## Small ribosomal subunit protein uS5m (mrps5), Danio rerio

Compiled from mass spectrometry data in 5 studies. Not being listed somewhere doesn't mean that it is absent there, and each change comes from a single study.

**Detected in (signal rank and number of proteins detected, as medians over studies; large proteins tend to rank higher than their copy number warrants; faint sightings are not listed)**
PAC2 cells: no. 1400 of 6400 (1 study)
liver: no. 2100 of 5200 (1 study)
larval trunk: no. 2200 of 5700 (1 study)
ventricle: no. 2600 of 5000 (1 study)
larva: no. 3000 of 6000 (1 study)
atrium: no. 3100 of 5300 (1 study)

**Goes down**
zebrafish PAC2 embryonic cell line cultured cells; day 28 (late stationary phase) vs day 4 (early exponential phase): 1.6-fold (n=3)
zebrafish PAC2 embryonic cell line cultured cells; day 18 (early stationary phase) vs day 7 (mid-exponential phase): 1.7-fold (n=3)